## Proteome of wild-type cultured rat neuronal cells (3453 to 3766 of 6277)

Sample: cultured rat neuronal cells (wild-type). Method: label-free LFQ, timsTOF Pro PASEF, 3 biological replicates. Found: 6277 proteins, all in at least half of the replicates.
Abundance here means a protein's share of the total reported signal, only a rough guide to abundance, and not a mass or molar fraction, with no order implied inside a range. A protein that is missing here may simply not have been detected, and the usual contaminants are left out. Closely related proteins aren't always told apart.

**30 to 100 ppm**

| gene name | name |
| --- | --- |
| Aaas | Aladin |
| Acbd5 | Acyl-CoA-binding domain-containing protein 5 |
| Accs | 1-aminocyclopropane-1-carboxylate synthase-like |
| Ache | Acetylcholinesterase |
| Acin1 | Apoptotic chromatin condensation inducer in the nucleus |
| Adar | Double-stranded RNA-specific adenosine deaminase |
| Akap1 | A-kinase anchor protein 1, mitochondrial |
| Akr1b8 |  |
| Alg1 | Chitobiosyldiphosphodolichol beta-mannosyltransferase |
| Anapc7 | Anaphase promoting complex subunit 7 |
| Ankrd13a | Ankyrin repeat domain 13a |
| Ap5z1 |  |
| Araf | Serine/threonine-protein kinase A-Raf |
| Arhgap21 | Rho GTPase-activating protein 21 |
| Arhgap35 | Rho GTPase-activating protein 35 |
| Armcx1 | Armadillo repeat-containing X-linked protein 1 |
| Armt1 | Damage-control phosphatase ARMT1 |
| Atp11c | Phospholipid-transporting ATPase |
| Atp9b | Probable phospholipid-transporting ATPase IIB |
| B4gat1 | Beta-1,4-glucuronyltransferase 1 |
| Bcl2l1 | Bcl-2-like protein 1 |
| Bmp2 | Bone morphogenetic protein 2 |
| Bnip3 | BCL2 interacting protein 3 |
| Bud23 | 18S rRNA (guanine-N(7))-methyltransferase |
| Bysl | Bystin |
| Calhm2 | Calcium homeostasis modulator protein 2 |
| Card6 | Caspase recruitment domain family, member 6 |
| Carmil3 | Capping protein, Arp2/3 and myosin-I linker protein 3 |
| Casp7 |  |
| Cd63 | CD63 antigen |
| Cdkn1b | Cyclin-dependent kinase inhibitor 1B |
| Cdkn2aip | CDKN2A-interacting protein |
| Cep43 | Centrosomal protein 43 |
| Chd1 | Chromodomain helicase DNA binding protein 1 |
| Cherp | Calcium homeostasis endoplasmic reticulum protein |
| Chmp7 | Charged multivesicular body protein 7 |
| Cmtr1 | Cap-specific mRNA (nucleoside-2'-O-)-methyltransferase 1 |
| Cnot2 | CCR4-NOT transcription complex, subunit 2 |
| Cog5 | Conserved oligomeric Golgi complex subunit 5 |
| Cog6 | Conserved oligomeric Golgi complex subunit 6 |
| Commd2 | COMM domain containing 2 |
| Cpsf2 | Cleavage and polyadenylation specificity factor subunit 2 |
| Cpsf4 | Cleavage and polyadenylation specificity factor subunit 4 |
| Creg1 | Cellular repressor of E1A-stimulated genes 1 |
| Cstf1 | Cleavage stimulation factor subunit 1 |
| Cyb5a | Cytochrome b5 |
| Daglb | Diacylglycerol lipase-beta |
| Ddx18 | ATP-dependent RNA helicase |
| Def6 | DEF6 guanine nucleotide exchange factor |
| Dgke | Diacylglycerol kinase |
| Dgkh | Diacylglycerol kinase |
| Eef1akmt1 | EEF1A lysine methyltransferase 1 |
| Eif2d | Eukaryotic translation initiation factor 2D |
| Eif4g3 | Eukaryotic translation initiation factor 4 gamma, 3 |
| Elmo2 | Engulfment and cell motility 2 |
| Elp2 | Elongator complex protein 2 |
| Eogt | EGF domain-specific O-linked N-acetylglucosamine transferase |
| Epn2 | Epsin-2 |
| Ergic3 | Endoplasmic reticulum-Golgi intermediate compartment protein |
| Fads2 | Acyl-CoA 6-desaturase |
| Fip1l1 | Pre-mRNA 3'-end-processing factor FIP1 |
| Flad1 | FAD synthase |
| Fn1 | Fibronectin |
| Gadd45gip1 | Large ribosomal subunit protein mL64 |
| Gfpt1 | Glutamine--fructose-6-phosphate aminotransferase [isomerizing] 1 |
| Ghitm | Growth hormone-inducible transmembrane protein |
| Glmp | Glycosylated lysosomal membrane protein |
| Golga5 | Golgin subfamily A member 5 |
| Gpkow | G-patch domain and KOW motifs-containing protein |
| Grsf1 | G-rich sequence factor 1 |
| Hars2 | histidine--tRNA ligase |
| Hdac4 | Histone deacetylase 4 |
| Heatr3 | HEAT repeat-containing protein 3 |
| Heatr5b | HEAT repeat-containing protein 5B |
| Hectd3 | E3 ubiquitin-protein ligase HECTD3 |
| Hint3 | Adenosine 5'-monophosphoramidase HINT3 |
| Hmgcl | Hydroxymethylglutaryl-CoA lyase, mitochondrial |
| Hmgn3 | High mobility group nucleosome-binding domain-containing protein 3 |
| Hscb | Iron-sulfur cluster co-chaperone protein HscB |
| Hspbap1 | HSPB1-associated protein 1 |
| Igtp | Ac2-233 |
| Ilvbl | 2-hydroxyacyl-CoA lyase 2 |
| Ints14 | Integrator complex subunit 14 |
| Ints3 | Integrator complex subunit 3 |
| Isy1 | Pre-mRNA-splicing factor ISY1 homolog |
| Katna1 | Katanin p60 ATPase-containing subunit A1 |
| Kbtbd11 | Kelch repeat and BTB domain containing 11 |
| Kidins220 | Kinase D-interacting substrate of 220 kDa |
| Kifap3 | Kinesin-associated protein 3 |
| Kpna4 | Importin subunit alpha |
| Ldlrap1 | Low density lipoprotein receptor adapter protein 1 |
| Lmbrd1 | Lysosomal cobalamin transport escort protein LMBD1 |
| Lrrfip2 | Leucine-rich repeat flightless-interacting protein 2 |
| Lsm2 | LSM2 homolog, U6 small nuclear RNA and mRNA degradation associated |
| Lyar | Cell growth-regulating nucleolar protein |
| Lztfl1 | Leucine zipper transcription factor-like protein 1 |
| Man1a2 | alpha-1,2-Mannosidase |
| Mbd3 | Methyl-CpG binding domain protein 3 |
| Mcee | Methylmalonyl CoA epimerase |
| Mepce | RNA methyltransferase |
| Miga2 | Mitoguardin 2 |
| Mitd1 | MIT domain-containing protein 1 |
| Mospd2 | Motile sperm domain-containing protein 2 |
| Mrpl28 | Large ribosomal subunit protein bL28m |
| Mrpl3 | Large ribosomal subunit protein uL3m |
| Mrpl47 |  |
| Mrpl9 | Large ribosomal subunit protein bL9m |
| Mrps6 | Small ribosomal subunit protein bS6m |
| Msra | Mitochondrial peptide methionine sulfoxide reductase |
| Mta1 | Metastasis-associated protein MTA1 |
| Mxra7 | Matrix remodeling associated 7 |
| Myo6 | Unconventional myosin-VI |
| Naa11 | N-alpha-acetyltransferase 11 |
| Ncdn | Neurochondrin |
| Ncor1 | Nuclear receptor co-repressor 1 |
| Ndrg1 | Protein NDRG1 |
| Nelfa | Wolf-Hirschhorn syndrome candidate 2 (Human) |
| Nenf | Neudesin |
| Nfasc | Neurofascin |
| Nfatc2ip | NFATC2-interacting protein |
| Nipa1 | NIPA magnesium transporter 1 |
| Nmi | N-myc (And STAT) interactor |
| Nop56 | Nucleolar protein 56 |
| Nrxn1 | Neurexin-1 |
| Nsg2 | Neuronal vesicle trafficking-associated protein 2 |
| Nt5dc3 | 5'-nucleotidase domain containing 3 |
| Nudt2 | Bis(5'-nucleosyl)-tetraphosphatase [asymmetrical] |
| Nup37 | Nucleoporin Nup37 |
| Nup88 | Nuclear pore complex protein Nup88 |
| Nxf1 | Nuclear RNA export factor 1 |
| Oxnad1 | Oxidoreductase NAD-binding domain-containing protein 1 |
| Pals1 | Protein PALS1 |
| Pals2 | Protein associated with LIN7 2, MAGUK p55 family member |
| Parp14 | Poly [ADP-ribose] polymerase |
| Pccb |  |
| Pcf11 | Pre-mRNA cleavage complex 2 protein Pcf11 |
| Pcm1 | Pericentriolar material 1 |
| Pdk1 | [Pyruvate dehydrogenase (acetyl-transferring)] kinase isozyme 1, mitochondrial |
| Pex12 | Peroxisome assembly protein 12 |
| Pi4ka | Phosphatidylinositol 4-kinase alpha |
| Pno1 | RNA-binding protein PNO1 |
| Polb | DNA polymerase beta |
| Ppl | Periplakin |
| Ppp1r13l | Protein phosphatase 1, regulatory subunit 13 like |
| Prcp | Lysosomal Pro-X carboxypeptidase |
| Prxl2b | Prostamide/prostaglandin F synthase |
| Ptprs | Receptor-type tyrosine-protein phosphatase S |
| Pxn | Paxillin |
| R3hcc1 | R3H domain and coiled-coil containing 1 |
| Rab11fip1 | Rab11 family-interacting protein 1 |
| Rab12 | Ras-related protein Rab-12 |
| Ralgapb | Ral GTPase-activating protein subunit beta |
| Rbms2 | RNA binding motif, single stranded interacting protein 2 |
| Rdh13 | NADP-retinol dehydrogenase |
| Recql | ATP-dependent DNA helicase Q1 |
| Reep2 | Receptor expression-enhancing protein |
| Rfc5 | Replication factor C subunit 5 |
| Rhot2 | Mitochondrial Rho GTPase 2 |
| Rnf31 | RBR-type E3 ubiquitin transferase |
| Rock1 | Rho-associated protein kinase 1 |
| Rock2 | Rho-associated protein kinase 2 |
| Rpia | Ribose-5-phosphate isomerase |
| Rps6ka1 | Ribosomal protein S6 kinase alpha-1 |
| Rptor | Regulatory associated protein of MTOR, complex 1 |
| S100a10 | Protein S100-A10 |
| Sap130 | Sin3A associated protein 130 |
| Sco1 | Sco1 protein |
| Sdf4 | 45 kDa calcium-binding protein |
| Sec14l2 | SEC14-like protein 2 |
| Selenos | Selenoprotein S |
| Sgpp1 | Sphingosine-1-phosphate phosphatase 1 |
| Slc25a16 | Solute carrier family 25 member 16 |
| Slc66a3 | Solute carrier family 66 member 3 |
| Slc7a4 | Solute carrier family 7, member 4 |
| Smarcd2 | SWI/SNF-related matrix-associated actin-dependent regulator of chromatin subfamily D member 2 |
| Smpd3 | Sphingomyelin phosphodiesterase 3 |
| Snx8 | Sorting nexin-8 |
| Srgap2 | SLIT-ROBO Rho GTPase-activating protein 2 |
| Stim2 | Stromal interaction molecule 2 |
| Stn1 | CST complex subunit STN1 |
| Stxbp5 | Syntaxin-binding protein 5 |
| Tanc2 | Protein TANC2 |
| Tdrp | Testis development-related protein |
| Tmcc3 | Transmembrane and coiled-coil domain family 3 |
| Tmod3 |  |
| Top2b | DNA topoisomerase 2 |
| Tprg1l | Tumor protein p63-regulated gene 1-like protein |
| Trappc9 | Trafficking protein particle complex subunit 9 |
| Trip11 | Thyroid hormone receptor interactor 11 |
| Tsen34 | tRNA-splicing endonuclease subunit Sen34 |
| Ubxn6 | UBX domain-containing protein 6 |
| Uevld | UEV and lactate/malate dehyrogenase domains |
| Ufsp2 | Ufm1-specific protease 2 |
| Vcpip1 | Deubiquitinating protein VCPIP1 |
| Vipas39 | Spermatogenesis-defective protein 39 homolog |
| Vps33b | Vacuolar protein sorting-associated protein 33B |
| Wdr91 | WD repeat-containing protein 91 |
| Wiz | WIZ zinc finger |
| Ylpm1 | YLP motif-containing protein 1 |
| Zfp330 | Zinc finger protein 330 |

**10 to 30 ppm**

| gene name | name |
| --- | --- |
| Abca3 | Phospholipid-transporting ATPase ABCA3 |
| Acsf2 | Medium-chain acyl-CoA ligase ACSF2, mitochondrial |
| Adam9 | ADAM9 |
| Alg10b | Dol-P-Glc:Glc(2)Man(9)GlcNAc(2)-PP-Dol alpha-1,2-glucosyltransferase |
| Amdhd2 | N-acetylglucosamine-6-phosphate deacetylase |
| Ankrd17 | Ankyrin repeat domain-containing protein 17 |
| Ap1g2 | Junctophilin |
| Ap1s2 | AP complex subunit sigma |
| Arhgap39 | Rho GTPase-activating protein 39 |
| Asphd1 | Aspartate beta-hydroxylase domain containing 1 |
| Atad3a | ATPase family AAA domain-containing protein 3A |
| B3gnt2 | Hexosyltransferase |
| Becn1 | Beclin-1 |
| Borcs6 | BLOC-1-related complex subunit 6 |
| C3 | Complement C3 |
| Castor2 | Cytosolic arginine sensor for mTORC1 subunit 2 |
| Ccdc51 | Mitochondrial potassium channel |
| Ccnd1 | G1/S-specific cyclin-D1 |
| Cdk13 | Cyclin-dependent kinase 13 |
| Chmp1a | Charged multivesicular body protein 1A |
| Cnot3 | CCR4-NOT transcription complex, subunit 3 |
| Cog1 | Conserved oligomeric Golgi complex subunit 1 |
| Ctc1 | CST complex subunit CTC1 |
| Cyth3 | Cytohesin-3 |
| Dctn5 | Dynactin subunit 5 |
| Ddrgk1 | DDRGK domain-containing protein 1 |
| Dhrs13 |  |
| Dnajc19 |  |
| Dtd2 |  |
| Ehhadh | Peroxisomal bifunctional enzyme |
| Ei24 | Etoposide-induced protein 2.4 homolog |
| Eml6 | EMAP like 6 |
| Entpd2 | Ectonucleoside triphosphate diphosphohydrolase 2 |
| Eri1 | 3'-5' exoribonuclease 1 |
| Erlin1 | Erlin-1 |
| Faah | Fatty-acid amide hydrolase 1 |
| Faim | Fas apoptotic inhibitory molecule 1 |
| Flii | Protein flightless-1 homolog |
| Fsd1 | Fibronectin type III and SPRY domain-containing protein 1 |
| Fundc1 | FUN14 domain-containing protein 1 |
| Gabpa | GA binding protein transcription factor subunit alpha |
| Glt8d1 | Glycosyltransferase 8 domain-containing protein 1 |
| Golm2 | Protein GOLM2 |
| Golph3 | Golgi phosphoprotein 3 |
| Heatr5a | HEAT repeat containing 5A |
| Herc6 | HECT and RLD domain containing E3 ubiquitin protein ligase family member 6 |
| Ids | Iduronate 2-sulfatase |
| Itch | E3 ubiquitin-protein ligase |
| Itsn1 | Intersectin-1 |
| Kdm3b | Lysine-specific demethylase |
| Keap1 | Kelch-like ECH-associated protein 1 |
| Llgl1 | Lethal(2) giant larvae protein homolog 1 |
| Lrrc58 | Leucine rich repeat containing 58 |
| Lsm8 |  |
| Ltbp3 | Latent-transforming growth factor beta-binding protein 3 |
| Ltv1 | Protein LTV1 homolog |
| Maneal | Mannosidase, endo-alpha-like |
| Mblac2 | Acyl-coenzyme A thioesterase MBLAC2 |
| Mfn1 | Mitofusin-1 |
| Miga1 | Mitoguardin 1 |
| Mrpl19 | Large ribosomal subunit protein bL19m |
| Mrpl21 | Large ribosomal subunit protein bL21m |
| Mrpl42 | Large ribosomal subunit protein mL42 |
| Mta3 | Metastasis associated 1 family, member 3 |
| Myo5a | Unconventional myosin-Va |
| Naa20 | N-alpha-acetyltransferase 20 |
| Naa35 | N-alpha-acetyltransferase 35, NatC auxiliary subunit |
| Ncald | Neurocalcin-delta |
| Ndfip1 | NEDD4 family-interacting protein 1 |
| Nup133 | Nuclear pore complex protein Nup133 |
| Oas1a | 2'-5'-oligoadenylate synthase 1A |
| Ogfod3 | 2-oxoglutarate and iron-dependent oxygenase domain-containing protein 3 |
| Otulin | ubiquitinyl hydrolase 1 |
| Pdcl3 | Phosducin-like protein 3 |
| Pdpk1 | 3-phosphoinositide-dependent protein kinase 1 |
| Peg3 | Paternally-expressed gene 3 protein |
| Pik3r1 | Phosphatidylinositol 3-kinase regulatory subunit alpha |
| Plxnb1 | Plexin-B1 |
| Pnkp | Bifunctional polynucleotide phosphatase/kinase |
| Pnn | Pinin |
| Prkab1 | 5'-AMP-activated protein kinase subunit beta-1 |
| Prpf38a | Pre-mRNA-splicing factor 38B |
| Ptgs1 | Prostaglandin G/H synthase 1 |
| Ptpn1 | Tyrosine-protein phosphatase non-receptor type 1 |
| Pwp1 | PWP1 homolog, endonuclein |
| Pygl | Glycogen phosphorylase, liver form |
| Qng1 | Queuosine 5'-phosphate N-glycosylase/hydrolase |
| Rig1 | RNA helicase |
| Riok2 |  |
| Rnaseh2b | Ribonuclease H2 subunit B |
| Rsl1d1 | Ribosomal L1 domain-containing protein 1 |
| Sap18 | Histone deacetylase complex subunit SAP18 |
| Scd1 | Acyl-CoA desaturase 1 |
| Serpine1 | Plasminogen activator inhibitor 1 |
| Sh3gl1 | Endophilin-A2 |
| Smarcc1 | SWI/SNF related, matrix associated, actin dependent regulator of chromatin, subfamily c, member 1 |
| Smc2 | Structural maintenance of chromosomes protein |
| Snrk | SNF-related serine/threonine-protein kinase |
| Spp2 | Secreted phosphoprotein 24 |
| Srsf10 | Serine/arginine-rich splicing factor 10 |
| Sts | Steryl-sulfatase |
| Stx3 | Syntaxin-3 |
| Tex10 | Testis expressed 10 |
| Tm9sf1 | Transmembrane 9 superfamily member 1 |
| Tmem9 |  |
| Trpa1 | Transient receptor potential cation channel subfamily A member 1 |
| Ttc3 | E3 ubiquitin-protein ligase TTC3 |
| Uap1 | UDP-N-acetylglucosamine pyrophosphorylase 1 |
| Uckl1 | Uridine-cytidine kinase |
| Vav2 | Vav guanine nucleotide exchange factor 2 |
| Vrk2 | non-specific serine/threonine protein kinase |
| Wdr18 | WD repeat-containing protein 18 |
| Wdr6 | tRNA (34-2'-O)-methyltransferase regulator WDR6 |
| Zwilch | Protein zwilch |